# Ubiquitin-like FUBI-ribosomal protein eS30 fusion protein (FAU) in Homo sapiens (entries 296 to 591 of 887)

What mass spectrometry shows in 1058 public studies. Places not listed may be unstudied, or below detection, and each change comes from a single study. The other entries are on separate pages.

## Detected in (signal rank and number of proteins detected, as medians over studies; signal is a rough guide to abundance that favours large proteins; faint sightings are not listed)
testicular peritubular cells: rank 610 of 2600 (2 studies, 430 to 780)
HaCaT cells: rank 580 of 2300 (8 studies, middle half 370 to 890)
OCI-AML3 cells: rank 870 of 5200 (2 studies, 750 to 980)
mesenchymal stem cells: rank 950 of 6300 (3 studies, 470 to 1100)
HFF-1 cells (Homo sapiens with Human betaherpesvirus 5): rank 860 of 5100 (1 study)
stem cell-derived cerebral organoids: rank 910 of 5600 (1 study)
U-87 MG cells: rank 880 of 5200 (4 studies, 390 to 1700)
DLD-1 cells: rank 800 of 4200 (8 studies, middle half 680 to 820)
Caki-2 cells: rank 700 of 3300 (1 study)
U2OS cells: rank 1000 of 6500 (12 studies, middle half 460 to 1700)
T cells: rank 730 of 3500 (6 studies, 240 to 1400)
glioblastoma cells: rank 880 of 5000 (6 studies, 200 to 3500)
naive T cells: rank 920 of 5400 (1 study)
PEER cells: rank 730 of 3400 (1 study)
SUIT-2 cells: rank 630 of 2500 (1 study)
THP-1 cells (Homo sapiens with Mycobacterium marinum): rank 700 of 3100 (1 study)
HSB-2 cells: rank 730 of 3300 (1 study)
striatum: rank 370 of 840 (1 study)
lung microvascular endothelial cells: rank 870 of 4600 (1 study)
HPAC cells: rank 630 of 2400 (1 study)
dorsal subventricular zone: rank 360 of 770 (1 study)
gastric cancer cell lines: rank 1100 of 7500 (1 study)
ML-2 cells: rank 990 of 5800 (1 study)
breast tumor: rank 830 of 4100 (7 studies, 98 to 1700)
PL-21 cells: rank 990 of 5700 (1 study)
head and neck squamous cell carcinoma tumor: rank 1300 of 9200 (1 study)
ventricular zone: rank 660 of 2600 (1 study)
keratinocytes: rank 840 of 4100 (6 studies, 310 to 1200)
medulloblastoma: rank 1200 of 7700 (2 studies, 180 to 2100)
tonsil: rank 790 of 3600 (2 studies, 400 to 1200)
cancer-associated fibroblasts: rank 1100 of 6700 (2 studies, 310 to 1800)
iPSC-derived myoblasts: rank 1000 of 5700 (1 study)
meibomian gland carcinoma cells: rank 820 of 3800 (1 study)
ALL-SIL cells: rank 770 of 3300 (1 study)
spinal cord: rank 380 of 820 (1 study)
786-O cells: rank 580 of 1900 (2 studies, 530 to 640)
SK-N-BE(2) cells (Homo sapiens with Human alphaherpesvirus 3): rank 1000 of 5600 (1 study)
mature monocyte-derived dendritic cells: rank 830 of 3800 (1 study)
testis: rank 600 of 2000 (1 study)
pericytes (Homo sapiens with Human immunodeficiency virus 1 with Severe acute respiratory syndrome coronavirus 2): rank 1100 of 6500 (1 study)
ovarian carcinoma: rank 900 of 4400 (1 study)
SK-HEP-1 cells: rank 830 of 3600 (1 study)
SK-N-SH cells (Homo sapiens with Japanese encephalitis virus): rank 780 of 3200 (1 study)
CD3+ T cells: rank 780 of 3100 (1 study)
peripheral blood leukemia cells: rank 1100 of 5600 (3 studies, 1100 to 1200)
iPSC-derived macrophages: rank 960 of 4500 (4 studies, 580 to 1100)
KYSE-270 cells: rank 1300 of 8300 (1 study)
N/TERT keratinocytes: rank 990 of 4700 (1 study)
Capan-2 cells: rank 710 of 2400 (1 study)
SW48 cells: rank 840 of 3400 (1 study)
H4 neuroglioma cells: rank 860 of 3500 (1 study)
lung tumor: rank 1200 of 6600 (3 studies, 420 to 1200)
bone marrow mesenchymal stromal cells: rank 1000 of 4800 (2 studies, 680 to 1400)
glioblastoma tumor: rank 820 of 3100 (1 study)
induced regulatory T cells: rank 870 of 3500 (1 study)
podocytes: rank 730 of 2400 (1 study)
THP-1 macrophages (Homo sapiens with Vaccinia virus): rank 1300 of 7200 (1 study)
KM12L4a cells: rank 1100 of 5600 (1 study)
regulatory T cells: rank 820 of 3100 (1 study)
conventional CD4+ T cells: rank 810 of 3000 (1 study)
astrocytes: rank 1000 of 4800 (2 studies, 150 to 1900)
lentoid bodies: rank 1400 of 8700 (1 study)
bronchial epithelial cells: rank 910 of 3700 (3 studies, 630 to 1600)
prostate: rank 1000 of 4700 (2 studies, 700 to 1400)
CFPAC-1 cells: rank 720 of 2300 (1 study)
Ishikawa cells: rank 1100 of 5400 (2 studies, 760 to 1500)
293T cells: rank 1300 of 7600 (1 study)
cortical plate: rank 770 of 2600 (1 study)
LS174T cells: rank 1100 of 4700 (2 studies, 770 to 1300)
colon organoids: rank 1100 of 5400 (2 studies, 650 to 1600)
NUGC-4 cells: rank 740 of 2300 (1 study)
SK-N-SH cells (Homo sapiens with West Nile virus): rank 870 of 3200 (1 study)
monocyte-derived mature dendritic cells: rank 960 of 3900 (1 study)
H1792 cells: rank 830 of 2900 (1 study)
cortical neurons: rank 720 of 2200 (1 study)
myocardium: rank 1200 of 6000 (1 study)
LN-229 cells: rank 830 of 2900 (1 study)
LOUCY cells: rank 940 of 3600 (1 study)
dermal lymphatic endothelial cells: rank 1100 of 4600 (1 study)
A549 cells (Homo sapiens with Influenza A virus): rank 1300 of 7100 (4 studies, 700 to 2000)
HPB-ALL cells: rank 900 of 3200 (1 study)
CD34+ hematopoietic stem/progenitor cells: rank 1300 of 7000 (1 study)
heart: rank 1000 of 4200 (3 studies, 300 to 1300)
3D bone model: rank 920 of 3300 (1 study)
SUP-T1 cells: rank 890 of 3100 (1 study)
mature monocyte-derived dendritic cells (Homo sapiens with human herpesvirus 1): rank 980 of 3800 (1 study)
NT2-D1 cells: rank 1100 of 4800 (1 study)
H226 cells: rank 900 of 3100 (1 study)
MKN45 cells: rank 790 of 2400 (1 study)
293T cells (Homo sapiens with Severe acute respiratory syndrome coronavirus 2): rank 1400 of 7600 (1 study)
peripheral blood AML blasts: rank 1200 of 5500 (1 study)
liver: rank 1100 of 4900 (15 studies, middle half 640 to 1500)
SeAx cells: rank 950 of 3500 (1 study)
THP-1 cells (Homo sapiens with Semliki Forest virus): rank 1100 of 4900 (1 study)
subplate: rank 470 of 830 (1 study)
SK-N-SH cells: rank 930 of 3300 (1 study)
differentiated SH-SY5Y cells: rank 590 of 1300 (1 study)
monocyte-derived mature dendritic cells (Homo sapiens with Human alphaherpesvirus 1): rank 1000 of 3900 (1 study)
WPMY-1 cells: rank 910 of 3100 (1 study)
HPAF-II cells: rank 860 of 2700 (1 study)
SCC61 cells: rank 950 of 3300 (1 study)
iPSC-derived microglia: rank 1200 of 5000 (2 studies, 760 to 1600)
DKFZ-BT40 cells: rank 1300 of 5600 (1 study)
KARPAS-45 cells: rank 970 of 3400 (1 study)
myoblasts: rank 970 of 3400 (1 study)
Calu-3 cells: rank 1400 of 7400 (2 studies, 370 to 2500)
frontal cortex: rank 1200 of 5300 (2 studies, 940 to 1500)
T47D cells: rank 1200 of 4800 (5 studies, 210 to 2400)
RPE1 cells: rank 930 of 3000 (3 studies, 720 to 1500)
liver metastasis: rank 1400 of 7000 (1 study)
ACHN cells: rank 990 of 3400 (1 study)
lung: rank 1200 of 5300 (6 studies, 880 to 1900)
breast: rank 1100 of 3900 (4 studies, 160 to 2200)
CHLA-266 cells: rank 900 of 2700 (1 study)
myoblasts (Homo sapiens with Zika virus): rank 980 of 3300 (1 study)
gastric tumor tissue immune cells: rank 700 of 1600 (1 study)
BT40 cells: rank 1200 of 4600 (1 study)
anterior lens capsule: rank 1300 of 5500 (1 study)
skeletal muscle fibers: rank 800 of 2100 (4 studies, 480 to 1100)
saliva: rank 600 of 1200 (1 study)
thymus: rank 970 of 3100 (1 study)
mature monocyte-derived dendritic cells (Homo sapiens with human herpesvirus 2): rank 1100 of 3800 (1 study)
kidney tubules: rank 1200 of 5000 (1 study)
NB1 cells: rank 1600 of 8300 (2 studies, 35 to 3200)
skeletal muscle: rank 980 of 3000 (7 studies, 530 to 1100)
parietal cortex: rank 1100 of 3700 (1 study)
small intestine epithelium: rank 540 of 890 (1 study)
ECRF24 cells: rank 1100 of 3300 (1 study)
MUTZ-3 cells: rank 1200 of 4200 (1 study)
sensorimotor cortex: rank 1000 of 3200 (1 study)
fibroblasts (Homo sapiens with Human betaherpesvirus 5): rank 1500 of 6900 (1 study)
alveolar type 2 epithelial cells: rank 940 of 2600 (1 study)
GAMG cells: rank 1600 of 7000 (2 studies, 690 to 2400)
AC16 cells (Homo sapiens with Severe acute respiratory syndrome coronavirus 2): rank 1200 of 4400 (1 study)
urinary bladder: rank 1000 of 3100 (2 studies, 680 to 1400)
TT cells: rank 1700 of 8100 (1 study)
hepatocytes: rank 1200 of 4100 (5 studies, 410 to 2500)
monocyte-derived mature dendritic cells (Homo sapiens with Human alphaherpesvirus 2): rank 1200 of 3900 (1 study)
circulating osteoprogenitor cells: rank 1000 of 2900 (1 study)
cancer cell lines: rank 1600 of 6900 (2 studies, 1000 to 2100)
HFFF2 cells (Homo sapiens with Human betaherpesvirus 5): rank 1600 of 6800 (1 study)
breast cell lines: rank 930 of 2300 (1 study)
metastatic pancreatic ductal adenocarcinoma tumor: rank 1600 of 7000 (1 study)
carotid atherosclerotic plaque: rank 1300 of 4400 (1 study)
adrenal gland: rank 1400 of 4900 (2 studies, 620 to 2100)
DKFZ-BT66 cells: rank 1500 of 5700 (1 study)
middle temporal gyrus: rank 1100 of 3200 (1 study)
dental pulp stem cells: rank 1300 of 4400 (1 study)
AML blasts: rank 1400 of 5000 (1 study)
Hs 766T cells: rank 970 of 2400 (2 studies, 940 to 1000)
nasal epithelium ALI culture (Homo sapiens with Severe acute respiratory syndrome coronavirus 2): rank 1300 of 4300 (1 study)
RCC4 cells: rank 1600 of 6300 (1 study)
2102Ep cells: rank 1100 of 3200 (1 study)
hepatic progenitor cells: rank 1200 of 3400 (1 study)
decidua: rank 880 of 1900 (1 study)
trophoblast stem cells: rank 1500 of 5200 (2 studies, 190 to 2700)
HK-2 cells (Homo sapiens with Severe acute respiratory syndrome coronavirus 2): rank 1300 of 4300 (1 study)
SCC-25 cells: rank 1200 of 3300 (1 study)
MDA-MB-468 cells: rank 1500 of 5400 (4 studies, 770 to 1700)
nasal epithelium ALI culture: rank 1300 of 4300 (1 study)
embryoid bodies: rank 1400 of 4700 (1 study)
COR-L24 cells: rank 1900 of 8500 (1 study)
neural stem cell spheroids: rank 1100 of 2600 (1 study)
LNCaP-abl cells: rank 910 of 1900 (1 study)
HFFF-TERT fibroblasts (Homo sapiens with human cytomegalovirus): rank 1600 of 5800 (1 study)
Huh7 cells (Homo sapiens with Severe acute respiratory syndrome coronavirus 2): rank 1600 of 5900 (2 studies, 1600 to 1700)
aortic valve: rank 1300 of 3800 (1 study)
OE19 cells: rank 1200 of 3200 (1 study)
memory T cells: rank 1600 of 5500 (1 study)
Caco-2 cells: rank 1300 of 3600 (4 studies, 450 to 1900)
HFFF2 cells: rank 1800 of 6700 (1 study)
astrocytes (Homo sapiens with Human immunodeficiency virus 1 with Severe acute respiratory syndrome coronavirus 2): rank 1600 of 5600 (1 study)
bronchial epithelial cells (Homo sapiens with Severe acute respiratory syndrome-related coronavirus): rank 1600 of 5400 (1 study)
JSQ-3 cells: rank 1300 of 3300 (1 study)
MOLT-4 cells: rank 1700 of 5600 (2 studies, 1000 to 2300)
A549 cells (Homo sapiens with Severe acute respiratory syndrome coronavirus 2): rank 1500 of 4500 (3 studies, 830 to 2000)
hepatocyte spheroids: rank 1300 of 3400 (2 studies, 550 to 2100)
pancreatic stroma: rank 1700 of 5300 (1 study)
substantia nigra: rank 1600 of 5000 (2 studies)
HaCaT cells (Homo sapiens with Human alphaherpesvirus 1): rank 1700 of 5800 (1 study)
AC16 cells: rank 1800 of 6500 (2 studies, 160 to 3500)
thoracic aorta: rank 1900 of 6800 (1 study)
astrocytes (Homo sapiens with Severe acute respiratory syndrome coronavirus 2): rank 1700 of 5600 (1 study)
temporal lobe: rank 1400 of 3800 (1 study)
NCI-H838 cells: rank 1300 of 3100 (1 study)
hESC-derived organoids: rank 2000 of 7200 (1 study)
heart left ventricle: rank 1800 of 5500 (3 studies, 1700 to 4500)
WM-266-4 cells: rank 1200 of 2500 (1 study)
brain microvascular endothelial cells: rank 1700 of 4900 (5 studies, 120 to 2200)
HFFF-TERT fibroblasts (Homo sapiens with Vaccinia virus): rank 2000 of 6900 (2 studies, 1200 to 2800)
intervertebral disc (Homo sapiens with Mycobacterium tuberculosis): rank 900 of 1400 (1 study)
HFFF-TERT fibroblasts: rank 2000 of 6900 (2 studies, 1200 to 2800)
N/TERT-1 keratinocytes: rank 2000 of 6900 (1 study)
bronchial epithelial cells (Homo sapiens with Severe acute respiratory syndrome coronavirus 2): rank 1800 of 5400 (1 study)
intervertebral disc: rank 910 of 1400 (1 study)
semen: rank 1000 of 1800 (1 study)
Hs 578T cells: rank 1800 of 5500 (1 study)
BPH1 cells: rank 980 of 1600 (1 study)
MCF7-TR cells: rank 880 of 1300 (1 study)
pericytes: rank 2000 of 6500 (1 study)
white matter: rank 1500 of 3600 (1 study)
high-grade glioma: rank 1500 of 3500 (2 studies, 610 to 2400)
occipital cortex: rank 1600 of 3800 (1 study)
QH cells: rank 1500 of 3500 (1 study)
HSC-6 cells: rank 1400 of 3200 (1 study)
peripheral blood leukocytes: rank 1600 of 4100 (1 study)
tear fluid: rank 1400 of 3100 (2 studies, 1400 to 1500)
RH36 cells: rank 1700 of 4300 (1 study)
SW1463 cells: rank 2400 of 8600 (1 study)
fibroblasts (Homo sapiens with human cytomegalovirus): rank 2100 of 6600 (1 study)
cortical organoids: rank 1900 of 5500 (2 studies, 1700 to 2100)
U1 cells (Homo sapiens with Human immunodeficiency virus 1): rank 2100 of 6400 (1 study)
bladder cancer cell lines: rank 1800 of 4900 (1 study)
OKF6/TERT1 cells: rank 1700 of 4100 (1 study)
foreskin fibroblasts: rank 1600 of 3900 (2 studies, 1200 to 2100)
pancreatic cancer cells: rank 2200 of 7000 (2 studies, 1700 to 2600)
gastric tumor tissue: rank 1000 of 1500 (1 study)
induced neurons: rank 2200 of 6700 (4 studies, 330 to 4500)
C-28/I2 cells: rank 1600 of 3800 (1 study)
CD34+ bone marrow cells: rank 1700 of 4100 (1 study)
A549 cells (Homo sapiens with Human adenovirus C serotype 5): rank 2000 of 5600 (1 study)
BT-20 cells: rank 2100 of 6000 (2 studies, 240 to 3900)
SQ20B cells: rank 1500 of 3200 (1 study)
MDA-MB-435 cells: rank 1200 of 2000 (1 study)
SiHa cells (Homo sapiens with Human papillomavirus type 16): rank 1700 of 3900 (1 study)
Caco-2 cells (Homo sapiens with Severe acute respiratory syndrome coronavirus 2): rank 1900 of 4900 (3 studies, 700 to 2300)
liver spheroids: rank 2100 of 5900 (1 study)
OCI-AML2 cells: rank 2000 of 5200 (2 studies, 300 to 3700)
left ventricle: rank 1800 of 4300 (3 studies, 1700 to 2800)
hippocampus: rank 1800 of 4200 (1 study)
OECM-1 cells: rank 2300 of 6700 (1 study)
LM2 cells: rank 2400 of 7400 (1 study)
EBC-1 cells: rank 2400 of 7100 (1 study)
SNU-C5 cells (Homo sapiens with Escherichia coli): rank 2700 of 9100 (1 study)
RD cells (Homo sapiens with Enterovirus A71): rank 1500 of 2600 (1 study)
GP2d cells: rank 2200 of 6200 (1 study)
SNU-C5 cells: rank 2600 of 8000 (1 study)
intestinal epithelial cell monolayers: rank 2100 of 5500 (1 study)
placenta barrier model: rank 2500 of 7000 (1 study)
skin-derived mast cells: rank 1900 of 4100 (1 study)
KMS-34 cells: rank 2000 of 4700 (1 study)
medulla oblongata: rank 1600 of 2900 (1 study)
blood neutrophils: rank 2000 of 4300 (4 studies, 650 to 2500)
sperm: rank 2000 of 4500 (4 studies, 1300 to 5500)
HFE145 cells: rank 1500 of 2400 (1 study)
paraganglioma: rank 1800 of 3500 (1 study)
BT-549 cells: rank 2400 of 5900 (4 studies, 270 to 4200)
PANC-1 and stellate cell co-culture: rank 1500 of 2200 (1 study)
EA.hy926 cells: rank 2800 of 7900 (2 studies, 400 to 5200)
HFFF-TERT fibroblasts (Homo sapiens with Human betaherpesvirus 5): rank 2700 of 7000 (2 studies, 2500 to 2800)
SK-N-SH cells (Homo sapiens with Severe acute respiratory syndrome coronavirus 2): rank 2200 of 4600 (1 study)
primary hepatocytes: rank 2200 of 4900 (3 studies, 600 to 2600)
ERα-CALUX cells: rank 2200 of 4700 (1 study)
colon mucosa: rank 1800 of 3100 (2 studies, 1600 to 2000)
iPS cells: rank 2000 of 3800 (4 studies, 270 to 2300)
epithelial cells: rank 1700 of 2900 (1 study)
epithelium overlying fibroblastic foci: rank 1600 of 2500 (1 study)
cerebral cortex: rank 2500 of 5600 (3 studies, 310 to 3400)
neutrophils: rank 1600 of 2500 (1 study)
mammary epithelial and breast cancer cell lines: rank 2200 of 4300 (1 study)
honeycomb cyst airway: rank 2000 of 3500 (1 study)
RC-K8 cells: rank 3000 of 7800 (1 study)
proximal tubular epithelial cells: rank 2700 of 6400 (1 study)
glioblastoma stem cells: rank 2000 of 3400 (1 study)
fibroblastic foci: rank 1800 of 2700 (1 study)
kidney tubular epithelial cells: rank 3300 of 9200 (1 study)
colorectal tumor: rank 2500 of 5100 (4 studies, 2100 to 4500)
A-498 cells: rank 2500 of 5300 (2 studies, 940 to 4100)
kidney cortex: rank 2100 of 3600 (2 studies, 220 to 3900)
bone marrow plasma cells: rank 2300 of 4400 (2 studies, 520 to 4100)
cardiac organoids: rank 2500 of 5000 (2 studies, 620 to 4300)
HSMM-C3 cells: rank 2300 of 4100 (1 study)
MRC-5 cells (Homo sapiens with Simian adenovirus Y25 with Severe acute respiratory syndrome coronavirus 2): rank 2700 of 5900 (1 study)
bone marrow mesenchymal stem cells: rank 2300 of 4000 (3 studies, 960 to 4800)
placental villi: rank 2000 of 3200 (1 study)
pancreatic cancer cell lines: rank 2100 of 3500 (1 study)
bronchoalveolar lavage fluid: rank 2100 of 3300 (2 studies, 1100 to 3100)
MRC-5 cells: rank 2800 of 5900 (1 study)
Tig120 fibroblasts: rank 2200 of 3500 (1 study)
placental villi (Homo sapiens with Zika virus): rank 2100 of 3200 (1 study)
BxPC-3 cells: rank 2200 of 3300 (3 studies, 570 to 2200)
SNU-423 cells: rank 3100 of 6600 (1 study)
choroid plexus organoids: rank 3100 of 6300 (1 study)
TEX cells: rank 3200 of 6800 (1 study)
Hep3B2.1-7 cells: rank 3200 of 6600 (1 study)
A549 cells (Homo sapiens with Simian adenovirus Y25 with Severe acute respiratory syndrome coronavirus 2): rank 3200 of 6400 (1 study)
neuroblastoma cells: rank 2600 of 3800 (1 study)
naive pluripotent stem cells: rank 2700 of 4300 (1 study)
urothelial tumor cells: rank 2600 of 3700 (1 study)
macrophages: rank 2600 of 3900 (1 study)
urothelial tumoroids: rank 2600 of 3800 (1 study)
peripheral blood mononuclear cells: rank 3400 of 6100 (2 studies, 3200 to 3700)
iPSC-derived neural cells: rank 4000 of 8300 (1 study)
A549-hACE2 cells (Homo sapiens with Severe acute respiratory syndrome coronavirus 2): rank 3700 of 6700 (1 study)
A549-hACE2 cells: rank 3700 of 6700 (1 study)
ovarian clear cell carcinoma cells: rank 3700 of 6100 (1 study)